## Homo sapiens CAVIN2 Caveolae-associated protein 2 [O95810] (entries 1 to 201 of 604)

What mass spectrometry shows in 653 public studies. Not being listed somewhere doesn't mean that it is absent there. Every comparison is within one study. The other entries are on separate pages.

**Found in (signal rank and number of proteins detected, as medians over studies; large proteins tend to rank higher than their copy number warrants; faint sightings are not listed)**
- platelets — #37 of 3100 (7 studies, 28 to 68)
- blood platelets — #40 of 2600 (4 studies, 35 to 57)
- blood outgrowth endothelial cells — #100 of 8300 (1 study)
- kidney endothelial cells — #110 of 8500 (1 study)
- endothelial colony forming cells — #110 of 8300 (1 study)
- cardiac endothelial cells — #130 of 8400 (1 study)
- dermal lymphatic endothelial cells — #100 of 4600 (1 study)
- liver endothelial cells — #150 of 8400 (1 study)
- lung endothelial cells — #150 of 8500 (1 study)
- brain endothelial cells — #160 of 8500 (1 study)
- lung microvascular endothelial cells — #150 of 4600 (1 study)
- subcutaneous adipose tissue — #130 of 3100 (4 studies, 120 to 240)
- skin mast cells — #140 of 2900 (1 study)
- dermal microvascular endothelial cells — #210 of 6500 (1 study)
- adipose tissue mast cells — #140 of 3000 (1 study)
- skeletal muscle interstitial fluid — #56 of 380 (1 study)
- aortic endothelial cells — #240 of 6100 (2 studies, 190 to 290)
- colon submucosa/wall — #170 of 3000 (1 study)
- CuFi-5 cells — #190 of 3700 (1 study)
- lung — #190 of 3100 (11 studies, middle half 170 to 810)
- spleen — #200 of 3200 (1 study)
- liver sinusoidal endothelial cells — #300 of 6800 (1 study)
- skin-derived mast cells — #230 of 4100 (1 study)
- right atrium — #270 of 5200 (2 studies, 240 to 290)
- leukocytes — #110 of 880 (1 study)
- thoracic aorta — #330 of 6800 (1 study)
- urinary bladder — #270 of 4600 (1 study)
- HUVEC — #310 of 6000 (7 studies, 81 to 710)
- visceral adipose tissue — #200 of 2300 (3 studies, 130 to 200)
- coronary artery endothelial cells — #270 of 3900 (4 studies, 160 to 820)
- lung alveoli — #180 of 1700 (1 study)
- HSMM-C3 cells — #300 of 4100 (1 study)
- left atrium — #350 of 5300 (1 study)
- umbilical vein endothelial cells — #320 of 4100 (6 studies, 190 to 1800)
- left ventricle — #370 of 5000 (5 studies, 240 to 440)
- lymph node perfusate — #200 of 1500 (1 study)
- alveoli — #200 of 1400 (1 study)
- iPSC-derived astrocytes — #440 of 6900 (2 studies, 120 to 760)
- white blood cells — #250 of 2100 (2 studies, 230 to 260)
- right atrial appendage — #350 of 3900 (1 study)
- chorionic villus — #140 of 680 (1 study)
- lymph node — #250 of 2000 (1 study)
- synovial membrane — #480 of 7000 (1 study)
- SNU-387 cells — #470 of 6300 (2 studies, 200 to 740)
- interventricular septum — #450 of 5400 (1 study)
- blood — #360 of 3400 (1 study)
- testicular peritubular cells — #310 of 2600 (2 studies, 300 to 330)
- TIG-3 cells — #510 of 6700 (1 study)
- left atrial appendage — #300 of 2200 (1 study)
- heart left ventricle — #360 of 3100 (5 studies, 250 to 580)
- ACHN cells — #380 of 3400 (1 study)
- muscle-tendon tissue — #390 of 3000 (1 study)
- thrombus — #300 of 1800 (2 studies, 170 to 430)
- myotubes — #430 of 3700 (2 studies, 420 to 440)
- coronary artery smooth muscle cells — #450 of 3600 (2 studies, 380 to 530)
- ovary — #460 of 3600 (2 studies, 240 to 670)
- heart — #430 of 3100 (4 studies, 330 to 530)
- cardiac fibroblasts — #510 of 3900 (1 study)
- Hs 766T cells — #400 of 2400 (2 studies, 380 to 420)
- coronary artery — #240 of 880 (1 study)
- tumor pericytes — #620 of 5600 (1 study)
- brain microvascular endothelial cells — #580 of 4900 (5 studies, 250 to 880)
- cultured breast cell line — #700 of 6900 (1 study)
- SW1990 cells — #710 of 7000 (1 study)
- iPSC-derived neural stem cells (Homo sapiens with Dengue virus) — #340 of 1500 (1 study)
- endothelial cells — #580 of 4300 (1 study)
- pericytes (Homo sapiens with Human immunodeficiency virus 1 with Severe acute respiratory syndrome coronavirus 2) — #710 of 6500 (1 study)
- RCC4 cells — #710 of 6300 (1 study)
- pericytes (Homo sapiens with Severe acute respiratory syndrome coronavirus 2) — #740 of 6500 (1 study)
- A1847 cells — #630 of 4400 (1 study)
- intestine — #460 of 2400 (2 studies, 330 to 590)
- SUIT-2.028 cells — #400 of 1700 (1 study)
- peripheral blood mononuclear cells — #750 of 6100 (4 studies, 42 to 1000)
- cancer-associated fibroblasts — #790 of 6700 (2 studies, 350 to 1200)
- iPSC-derived neural stem cells — #380 of 1500 (1 study)
- outer foreskin — #250 of 600 (1 study)
- ovarian clear cell carcinoma cells — #790 of 6100 (1 study)
- intracellular in epithelial cells (Pseudomonas aeruginosa with Homo sapiens) — #660 of 4200 (1 study)
- left ventricle myocardium — #530 of 2700 (3 studies, 280 to 920)
- SK-HEP-1 cells — #620 of 3600 (1 study)
- outer annulus fibrosus — #400 of 1500 (1 study)
- brown adipocytes — #580 of 3100 (1 study)
- mural thrombus — #440 of 1700 (1 study)
- internal thoracic artery endothelial cells — #580 of 3000 (1 study)
- myocardium — #580 of 2800 (1 study)
- inner foreskin — #260 of 580 (1 study)
- mitral valve — #600 of 3000 (1 study)
- testis — #850 of 5700 (1 study)
- adrenal gland — #890 of 6300 (3 studies, 700 to 1100)
- hepatic stellate cells — #910 of 6400 (1 study)
- EA.hy926 cells — #1000 of 7900 (2 studies, 800 to 1200)
- fibroblastic foci — #610 of 2700 (1 study)
- iPSC-derived endothelial cells — #960 of 6700 (1 study)
- iPSC-derived neural stem cells (Homo sapiens with Zika virus) — #450 of 1500 (1 study)
- right ventricle myocardium — #600 of 2600 (1 study)
- red blood cells — #280 of 520 (2 studies)
- glomeruli — #780 of 3800 (2 studies, 740 to 820)
- MIA PaCa-2 cells — #920 of 5200 (11 studies, middle half 580 to 1100)
- placenta barrier model — #1100 of 7000 (1 study)
- breast — #660 of 2600 (5 studies, 530 to 1200)
- MCF10A cells — #870 of 4500 (10 studies, middle half 590 to 1200)
- mammary epithelial and breast cancer cell lines — #850 of 4300 (1 study)
- anterior lens capsule — #970 of 5500 (1 study)
- cultured adipocytes — #1000 of 6000 (1 study)
- occipital artery — #860 of 4200 (1 study)
- SUIT-2 cells — #630 of 2300 (2 studies, 580 to 690)
- ECRF24 cells — #760 of 3300 (1 study)
- cholangiocytes — #1200 of 7500 (1 study)
- mature scar — #500 of 1400 (1 study)
- colon — #880 of 4300 (9 studies, middle half 720 to 1100)
- adipocytes — #840 of 3700 (2 studies, 110 to 1600)
- AsPC-1 cells — #940 of 4600 (2 studies, 480 to 1400)
- bone marrow plasma cells — #920 of 4400 (2 studies, 870 to 960)
- thyroid — #610 of 1900 (3 studies, 170 to 670)
- valve interstitial cells — #1200 of 7600 (1 study)
- metastatic tumor — #640 of 2100 (1 study)
- MEG-01 cells — #1200 of 7300 (2 studies, 450 to 2000)
- skull bone marrow — #940 of 4300 (1 study)
- pleura — #1100 of 5500 (1 study)
- monocytes — #850 of 3400 (2 studies, 180 to 1500)
- metastatic pancreatic ductal adenocarcinoma tumor — #1200 of 7000 (1 study)
- LM3 cells — #1100 of 5300 (1 study)
- duodenum — #510 of 1200 (1 study)
- alveolar type 2 epithelial cells — #770 of 2600 (1 study)
- blood plasma — #370 of 590 (7 studies, 17 to 530)
- blood serum — #480 of 980 (2 studies, 400 to 550)
- anus — #780 of 2600 (1 study)
- meninges — #880 of 3100 (1 study)
- pericytes — #1300 of 6500 (1 study)
- olfactory mucosa — #930 of 3300 (1 study)
- femoral artery — #980 of 3600 (1 study)
- pancreatic tumor — #1500 of 8200 (2 studies, 1300 to 1700)
- NCI-H2030 cells — #1200 of 5600 (2 studies, 380 to 2100)
- pancreatic stroma — #1200 of 5300 (1 study)
- OVCAR-8 cells — #1300 of 6000 (3 studies, 1100 to 1500)
- decidua — #720 of 1900 (1 study)
- head and neck squamous cell carcinoma tumor — #1600 of 9200 (1 study)
- thyroid gland — #1100 of 4100 (2 studies, 950 to 1200)
- glomerulus — #730 of 1800 (4 studies, 540 to 1500)
- carotid atherosclerotic plaque — #1100 of 4400 (1 study)
- placental villi — #960 of 3200 (1 study)
- HMEC-1 cells — #1000 of 3300 (1 study)
- stem cell-derived cardiomyocyte aggregates — #1100 of 4000 (1 study)
- SGBS preadipocytes — #900 of 2600 (1 study)
- soleus muscle — #1200 of 4700 (2 studies, 530 to 1900)
- Caki-1 cells — #1000 of 3400 (1 study)
- skeletal muscle fibers — #820 of 2200 (5 studies, 580 to 1600)
- SKOV3-IP1 cells — #1400 of 6300 (1 study)
- skin — #1200 of 4700 (5 studies, 580 to 2100)
- trigeminal ganglion — #870 of 2300 (1 study)
- synovial fibroblasts — #1200 of 4100 (2 studies, 570 to 1800)
- BLM cells — #1600 of 7700 (1 study)
- exocrine pancreas — #1400 of 5800 (2 studies, 1200 to 1600)
- sural nerve — #560 of 920 (1 study)
- SK-OV-3 cells — #1200 of 3900 (5 studies, 310 to 2300)
- appendix — #840 of 2000 (1 study)
- dermal interstitial fluid — #670 of 1300 (1 study)
- mammary gland — #580 of 950 (1 study)
- glioma stem cells — #1600 of 7000 (3 studies, 1100 to 7000)
- skeletal muscle myotubes — #1100 of 3400 (2 studies, 800 to 1400)
- placenta — #960 of 2500 (1 study)
- HLE-B3 cells — #1300 of 4600 (1 study)
- vertebra bone marrow — #1400 of 5400 (1 study)
- H460 cells — #1400 of 4800 (2 studies, 440 to 2300)
- IMR-90 cells — #1700 of 7500 (1 study)
- A549 cells (Homo sapiens with Human adenovirus C serotype 5) — #1500 of 5600 (1 study)
- placental villi (Homo sapiens with Zika virus) — #1100 of 3200 (1 study)
- hematopoietic stem cells — #1200 of 3500 (1 study)
- chorionic villi — #790 of 1500 (1 study)
- CD34+ bone marrow cells — #1300 of 4100 (1 study)
- KGN cells — #1400 of 4200 (2 studies, 1200 to 1700)
- carotid artery — #1000 of 2200 (1 study)
- colon organoids — #1900 of 7500 (1 study)
- pheochromocytoma cells — #1300 of 3600 (1 study)
- hCMEC/D3 cells — #1700 of 5500 (2 studies, 350 to 3000)
- HepAD38 cells — #1500 of 4400 (1 study)
- paraganglioma — #1300 of 3500 (1 study)
- dermis — #1100 of 2500 (2 studies, 970 to 1300)
- ileum — #1400 of 3500 (1 study)
- skull — #1500 of 4200 (2 studies, 1300 to 1700)
- colon mucosa — #1400 of 3700 (4 studies, 680 to 1700)
- glioblastoma stem cells — #1200 of 2900 (2 studies, 1200 to 1300)
- DU145 cells — #1800 of 6200 (2 studies, 1200 to 2400)
- olfactory neuroepithelial cells — #1300 of 2900 (1 study)
- SW1710 cells — #1200 of 2500 (1 study)
- intermediate monocytes — #1500 of 4100 (1 study)
- skin fibroblasts — #1500 of 4100 (6 studies, 270 to 2400)
- liver metastasis — #2000 of 7000 (1 study)
- LX-2 cells — #2000 of 7300 (2 studies, 430 to 3600)
- A549-hACE2 cells (Homo sapiens with Severe acute respiratory syndrome coronavirus 2) — #1900 of 6700 (1 study)
- type 1 skeletal muscle fibers — #1000 of 1900 (1 study)
- kidney — #1400 of 3600 (6 studies, 350 to 2100)
- glioblastoma cells — #2200 of 8700 (2 studies, 1600 to 2900)
- infrarenal aorta — #1100 of 2300 (1 study)
- pelvis bone marrow — #1800 of 5500 (1 study)
- lung tumor — #1600 of 4700 (5 studies, 570 to 2300)
- iris — #1300 of 2800 (1 study)
- MDA-MB-231 cells — #1600 of 4600 (32 studies, middle half 1200 to 2100)
- LM2 cells — #2100 of 7400 (1 study)
- A549 cells (Homo sapiens with Influenza A virus) — #2000 of 7100 (4 studies, 1200 to 2300)
- HCCLM3 cells — #1900 of 5800 (1 study)